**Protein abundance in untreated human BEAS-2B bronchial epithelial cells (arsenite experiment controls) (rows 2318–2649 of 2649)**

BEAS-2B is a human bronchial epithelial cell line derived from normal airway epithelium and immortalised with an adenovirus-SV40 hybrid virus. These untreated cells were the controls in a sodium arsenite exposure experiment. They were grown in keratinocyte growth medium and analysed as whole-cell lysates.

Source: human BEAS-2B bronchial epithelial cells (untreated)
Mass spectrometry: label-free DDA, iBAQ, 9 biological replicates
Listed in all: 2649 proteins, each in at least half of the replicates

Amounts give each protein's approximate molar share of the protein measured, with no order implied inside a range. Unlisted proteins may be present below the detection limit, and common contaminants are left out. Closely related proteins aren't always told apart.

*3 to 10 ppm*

| symbol | protein id |
| --- | --- |
| AARS2 | Q5JTZ9 |
| ABCF3 | Q9NUQ8 |
| ACACA | Q13085 |
| ACAP2 | Q15057 |
| ADGRE5/ADGRE2 | P48960 |
| AMOTL2 | Q9Y2J4 |
| ANKFY1 | Q9P2R3 |
| AP3M1 | Q9Y2T2 |
| ARHGAP29 | Q52LW3 |
| ARHGEF1 | Q92888 |
| ATAD2 | Q6PL18 |
| ATL2 | Q8NHH9 |
| BAG5 | Q9UL15 |
| BCAR1 | P56945 |
| BMS1 | Q14692 |
| CD109 | Q6YHK3 |
| CDC42BPB | Q9Y5S2 |
| CDK11A/CDK11B | Q9UQ88 |
| CDKAL1 | Q5VV42 |
| CLIP1 | P30622 |
| CLUH | O75153 |
| CPSF1 | Q10570 |
| CSNK1A1 | P48729 |
| CSTF2T | Q9H0L4 |
| CUL3 | Q13618 |
| CUL4A | Q13619 |
| CUL4B | Q13620 |
| DAGLB | Q8NCG7 |
| DNAJC13 | O75165 |
| DPP9 | Q86TI2 |
| DRAP1 | Q14919 |
| DSG2 | Q14126 |
| DSN1 | Q9H410 |
| DSP | P15924 |
| EEA1 | Q15075 |
| EHMT2 | Q96KQ7 |
| ELMO2/ELMO1 | Q96JJ3 |
| ELP3 | Q9H9T3 |
| ERCC6L | Q2NKX8 |
| ESF1 | Q9H501 |
| EXOC3 | O60645 |
| FAM98A | Q8NCA5 |
| FBLN1 | P23142 |
| FN1 | P02751 |
| FNDC3B | Q53EP0 |
| FYCO1 | Q9BQS8 |
| GALNT7 | Q86SF2 |
| GAPVD1 | Q14C86 |
| GFM1 | Q96RP9 |
| GGA1 | Q9UJY5 |
| GIT1 | Q9Y2X7 |
| GLYR1 | Q49A26 |
| GPR89B/GPR89A | P0CG08 |
| GRIPAP1 | Q4V328 |
| HDHD5 | Q9BXW7 |
| HEATR1 | Q9H583 |
| HECTD1 | Q9ULT8 |
| HSPA2 | P54652 |
| ITGAV | P06756 |
| IWS1 | Q96ST2 |
| KIF11 | P52732 |
| LAMB1 | P07942 |
| LARP4B | Q92615 |
| LDLR | P01130 |
| LIMA1 | Q9UHB6 |
| LMO7 | Q8WWI1 |
| LNPEP | Q9UIQ6 |
| LZIC | Q8WZA0 |
| MAD1L1 | Q9Y6D9 |
| MAN2A1 | Q16706 |
| MAN2B1 | O00754 |
| MAP4K4 | O95819 |
| MDC1 | Q14676 |
| MED15 | Q96RN5 |
| MLF2 | Q15773 |
| MPHOSPH8 | Q99549 |
| MYEF2 | Q9P2K5 |
| MYLK | Q15746 |
| MYO1B | O43795 |
| NCKIPSD | Q9NZQ3 |
| NEDD1 | Q8NHV4 |
| NELFB | Q8WX92 |
| NEXN | Q0ZGT2 |
| NFATC2IP | Q8NCF5 |
| NIT2 | Q9NQR4 |
| NKTR | P30414 |
| NOL10 | Q9BSC4 |
| NOL6 | Q9H6R4 |
| NOP14 | P78316 |
| NUP205 | Q92621 |
| NUSAP1 | Q9BXS6 |
| OGFR | Q9NZT2 |
| OSBPL8 | Q9BZF1 |
| PALS2 | Q9NZW5 |
| PC | P11498 |
| PDCD11 | Q14690 |
| PDS5B | Q9NTI5 |
| PELO | Q9BRX2 |
| PGM2 | Q96G03 |
| PGP | A6NDG6 |
| PIK3C2A | O00443 |
| PKN2 | Q16513 |
| PLAA | Q9Y263 |
| PNKP | Q96T60 |
| PNPT1 | Q8TCS8 |
| PPP4R1 | Q8TF05 |
| PRKAA1 | Q13131 |
| PRRC2C | Q9Y520 |
| PTCD3 | Q96EY7 |
| PTK2 | Q05397 |
| PTPN12 | Q05209 |
| PWP2 | Q15269 |
| RAB4B | P61018 |
| RBM27 | Q9P2N5 |
| REPS1 | Q96D71 |
| RHOT1 | Q8IXI2 |
| ROCK1 | Q13464 |
| RRP12 | Q5JTH9 |
| RUFY1 | Q96T51 |
| SCAF1 | Q9H7N4 |
| SCAF11 | Q99590 |
| SCRIB | Q14160 |
| SCYL1 | Q96KG9 |
| SEC23IP | Q9Y6Y8 |
| SH3PXD2B | A1X283 |
| SHC1 | P29353 |
| SKIC3 | Q6PGP7 |
| SLC12A2 | P55011 |
| SLC4A1AP | Q9BWU0 |
| SLITRK6 | Q9H5Y7 |
| SLK | Q9H2G2 |
| SMARCA1 | P28370 |
| SNTB2 | Q13425 |
| SPTLC2 | O15270 |
| SRPK2 | P78362 |
| SRRM1 | Q8IYB3 |
| STAG2 | Q8N3U4 |
| STK10 | O94804 |
| STRN | O43815 |
| STX18 | Q9P2W9 |
| STX6 | O43752 |
| SUGP2 | Q8IX01 |
| SUPT6H | Q7KZ85 |
| SYMPK | Q92797 |
| TAB1 | Q15750 |
| TACC3 | Q9Y6A5 |
| TBC1D2 | Q9BYX2 |
| TBC1D5 | Q92609 |
| TBCD | Q9BTW9 |
| TBL3 | Q12788 |
| TGFBR2 | P37173 |
| THOC2 | Q8NI27 |
| TJP1 | Q07157 |
| TNFAIP8L3 | Q5GJ75 |
| TOR2A | Q5JU69 |
| TP53BP2 | Q13625 |
| TPBG | Q13641 |
| TRIM32 | Q13049 |
| TRIM33 | Q9UPN9 |
| TRIP12 | Q14669 |
| TXNRD1 | Q16881 |
| UACA | Q9BZF9 |
| USP7 | Q93009 |
| USP9X | Q93008 |
| WDR36 | Q8NI36 |
| WTAP | Q15007 |
| XAB2 | Q9HCS7 |
| YLPM1 | P49750 |

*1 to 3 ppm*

| gene | accession |
| --- | --- |
| AAK1 | Q2M2I8 |
| ABCC1 | P33527 |
| ADAM10 | O14672 |
| AGRN | O00468 |
| AHCTF1 | Q8WYP5 |
| ANKRD28 | O15084 |
| ARHGAP17 | Q68EM7 |
| ARHGEF7 | Q14155 |
| ARID1A | O14497 |
| ATP13A1 | Q9HD20 |
| ATRX | P46100 |
| BAZ1A | Q9NRL2 |
| BRAT1 | Q6PJG6 |
| CDCA2 | Q69YH5 |
| CEBPZ | Q03701 |
| CEP170 | Q5SW79 |
| CHAF1A | Q13111 |
| CHAMP1 | Q96JM3 |
| CHERP | Q8IWX8 |
| CHMP7 | Q8WUX9 |
| CIT | O14578 |
| CLASP1 | Q7Z460 |
| CLASP2 | O75122 |
| CNOT1 | A5YKK6 |
| COG3 | Q96JB2 |
| COL12A1 | Q99715 |
| CRYBG1 | Q9Y4K1 |
| CUL1 | Q13616 |
| DHX8 | Q14562 |
| DIAPH3 | Q9NSV4 |
| DNAJB12 | Q9NXW2 |
| EIF4G3 | O43432 |
| ELAC2 | Q9BQ52 |
| ELP1 | O95163 |
| EPG5 | Q9HCE0 |
| EPHB2/EPHB1 | P29323 |
| EPS15 | P42566 |
| EXOC2 | Q96KP1 |
| EXOC5 | O00471 |
| GBF1 | Q92538 |
| GEMIN5 | Q8TEQ6 |
| GGA2 | Q9UJY4 |
| GGT5 | P36269 |
| GOLGA3 | Q08378 |
| GOLGB1 | Q14789 |
| HEATR3 | Q7Z4Q2 |
| INA | Q16352 |
| INTS13 | Q9NVM9 |
| ITPR3 | Q14573 |
| KIF1B | O60333 |
| LEMD3 | Q9Y2U8 |
| LIG1 | P18858 |
| LIG3 | P49916 |
| LRP1 | Q07954 |
| LRRC8A | Q8IWT6 |
| MAVS | Q7Z434 |
| METTL13 | Q8N6R0 |
| MFSD10 | Q14728 |
| MIDEAS | Q6PJG2 |
| MLH1 | P40692 |
| MMS19 | Q96T76 |
| MPRIP | Q6WCQ1 |
| MRC2 | Q9UBG0 |
| MYO18A | Q92614 |
| NEDD4 | P46934 |
| NEMF | O60524 |
| NFS1 | Q9Y697 |
| NOM1 | Q5C9Z4 |
| NOTCH2 | Q04721 |
| NUP153 | P49790 |
| NUP188 | Q5SRE5 |
| NUP62 | P37198 |
| NVL | O15381 |
| PAK4 | O96013 |
| PARP4 | Q9UKK3 |
| PDXDC1 | Q6P996 |
| PHIP | Q8WWQ0 |
| PI4K2A | Q9BTU6 |
| PLCD3 | Q8N3E9 |
| PLXNB2 | O15031 |
| POGZ | Q7Z3K3 |
| POLD1 | P28340 |
| PPFIA1/PPFIA2/PPFIA4 | Q13136 |
| PPP4R3A | Q6IN85 |
| PRC1 | O43663 |
| PRIM1 | P49642 |
| PRIM2 | P49643 |
| PRRC2A | P48634 |
| PSME4 | Q14997 |
| PTPN23 | Q9H3S7 |
| PUM1 | Q14671 |
| PXDN | Q92626 |
| QNG1 | Q5T6V5 |
| RFC1 | P35251 |
| RIF1 | Q5UIP0 |
| RSF1 | Q96T23 |
| SEC16A | O15027 |
| SHTN1 | A0MZ66 |
| SKIC2 | Q15477 |
| SLC26A2 | P50443 |
| SLC27A3 | Q5K4L6 |
| SLC27A4 | Q6P1M0 |
| SLC35F2 | Q8IXU6 |
| SMCHD1 | A6NHR9 |
| SMTN | P53814 |
| SPECC1L | Q69YQ0 |
| SRR | Q9GZT4 |
| STAT6 | P42226 |
| STXBP3 | O00186 |
| SUGP1 | Q8IWZ8 |
| SUPV3L1 | Q8IYB8 |
| SYNE1 | Q8NF91 |
| TAOK1 | Q7L7X3 |
| THOC1 | Q96FV9 |
| TMF1 | P82094 |
| TMTC3 | Q6ZXV5 |
| TRAFD1 | O14545 |
| TRMT1L | Q7Z2T5 |
| TTK | P33981 |
| TTN | Q8WZ42 |
| TUBGCP3 | Q96CW5 |
| UBE4B | O95155 |
| UBR4 | Q5T4S7 |
| UHRF2 | Q96PU4 |
| UMPS | P11172 |
| UPF2 | Q9HAU5 |
| USP15 | Q9Y4E8 |
| VPS51 | Q9UID3 |
| WASHC2A | Q641Q2 |
| YTHDC2 | Q9H6S0 |
| ZC3H18 | Q86VM9 |
| ZFYVE16 | Q7Z3T8 |

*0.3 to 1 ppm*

| gene | accession |
| --- | --- |
| AFG2A | Q8NB90 |
| AGL | P35573 |
| ARAP1 | Q96P48 |
| ARHGAP18 | Q8N392 |
| ARHGEF28 | Q8N1W1 |
| ASCC3 | Q8N3C0 |
| ATG7 | O95352 |
| DST | Q03001 |
| EFL1 | Q7Z2Z2 |
| EHBP1L1 | Q8N3D4 |
| EP400 | Q96L91 |
| FASTKD2 | Q9NYY8 |
| FHOD1 | Q9Y613 |
| GOLGA4 | Q13439 |
| LAMA5 | O15230 |
| MACF1 | Q9UPN3 |
| MED1 | Q15648 |
| MIA3 | Q5JRA6 |
| MICALL1 | Q8N3F8 |
| NIPBL | Q6KC79 |
| PPP1R10 | Q96QC0 |
| RNF213 | Q63HN8 |
| RPRD2 | Q5VT52 |
| SLC12A4 | Q9UP95 |
| SMG1 | Q96Q15 |
| SYNE2 | Q8WXH0 |
| TRIO | O75962 |
| TRIOBP | Q9H2D6 |
| VIRMA | Q69YN4 |
| WASHC4 | Q2M389 |
| XRN1 | Q8IZH2 |

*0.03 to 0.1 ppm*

| gene name | protein id |
| --- | --- |
| MDN1 | Q9NU22 |